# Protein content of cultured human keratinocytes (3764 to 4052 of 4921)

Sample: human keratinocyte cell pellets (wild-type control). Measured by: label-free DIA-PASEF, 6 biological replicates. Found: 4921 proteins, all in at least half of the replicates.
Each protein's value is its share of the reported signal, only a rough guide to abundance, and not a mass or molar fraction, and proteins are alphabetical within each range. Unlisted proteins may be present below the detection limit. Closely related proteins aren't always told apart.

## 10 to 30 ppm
AAK1
ABCC10
ABHD16A
ABL1
ABT1
ACOT8
ACOX3
ADAM17
ADD3
AFG2B
AKR1B10
AKT2
ANAPC5
ANKHD1
APIP
ARG1
ARG2
ARIH2
ARMC1
ARPIN
ARRDC1
ASAP1
ASH2L
ATG16L1
ATG5
ATN1
AZGP1
B3GAT3
BET1
BIRC6
BLMH
BMPR2
BPNT2
BUD31
C1orf50
C8orf82
CAPNS2
CARD19
CASP7
CBR4
CCDC86
CCNDBP1
CCNY
CDC42EP1
CDK12
CDK17
CDV3
CHD1L
CIAO3
CMTR1
CNKSR1
CNOT4
COA7
COBLL1
COMMD4
CRABP2
CRADD
CRIM1
CSPP1
CWC22
CYP27B1
DAB2
DAB2IP
DAXX
DCUN1D5
DCXR
DDAH2
DDHD2
DDX20
DDX51
DDX60
DEF6
DGKZ
DHX8
DLGAP4
DNAJB12
DOCK6
DPCD
DPH5
DR1
DRAP1
DSE
DUS2
EDC3
EEFSEC
EFR3A
EHMT1
EIF4E2
ELP2
EPG5
ERAL1
EXD2
EXOSC8
FADS1
FAM118B
FAM193A
FAM50A
FAM83C
FCF1
FGGY
FLRT3
GAS6
GFM2
GHDC
GLT8D1
GLYR1
GNPAT
GNPDA2
GNPTG
GOSR1
GPAT4
GSPT2
GSTT1
HDDC2
HEMK2
HEXIM1
HMCES
HOOK2
HSDL1
HYI
IFIT3
IFIT5
IFT25
IFT74
IGFN1
INA
INPPL1
INTS7
IPO8
IQGAP3
ITM2C
JAG1
KANK2
KIAA0319L
KIF2C
KLHL13
KLK10
KRT23
KRT34
L1RE1
LDAF1
LRP1
LRWD1
LTV1
MACO1
MAP1S
MAP2K4
MAP2K7
MAPRE3
MAX
MBP
MCC
METTL26
METTL3
MGLL
MICU2
MINK1
MLH1
MRPL10
MRPL53
MRPL55
MRPS21
MTPAP
MUL1
NAGPA
NAT1
NCAPD2
NCF2
NELFB
NENF
NKIRAS2
NLRP1
NMI
NOL3
NUDT11
NUFIP2
OS9
P3H2
PANK4
PARD6G
PCNP
PDCD1LG2
PGGT1B
PHF6
PHLDA1
PI4KA
PIH1D1
PLA2G15
PLRG1
PMS2
PNKP
PNPLA8
POLR2G
PPP1R21
PPP2R5C
PPP4R3A
PPP6R1
PRSS8
PSMG3
PTGS1
PTK2B
RAB27B
RABEP2
RACGAP1
RAF1
RBM19
RBM5
RCL1
REEP3
RFC1
RING1
RNF181
RPRD1A
RSL24D1
SC5D
SCRN3
SEH1L
SELENOH
SH2D3A
SIN3A
SLC33A1
SLC39A14
SLC6A15
SMG9
SMYD2
SMYD3
SNAPIN
SORBS3
SP100
SPHK1
SPOUT1
SPRYD3
SPRYD4
SRBD1
ST14
STON2
SUGP1
SUMF1
SUPT5H
SURF6
TACC1
TANC1
TANC2
TARS3
TATDN3
TBC1D10B
TCIRG1
TEX10
THOC7
THUMPD1
TINAGL1
TK2
TMCC1
TMED1
TMEM230
TMEM87A
TNC
TOX4
TPRG1L
TRIOBP
TRMT1L
TRMT61A
TRUB1
TTC27
TTI1
TTL
TXNDC15
UBAC2
UBE2J1
UBIAD1
UCKL1
UEVLD
UHRF1
UPF2
UTP25
VPS26C
VPS35L
WBP11
WDR47
XIAP
YIPF3
YLPM1
YTHDC1
ZC3H7A
ZDHHC13
ZFYVE16
ZNF326
ZNG1A
ZZEF1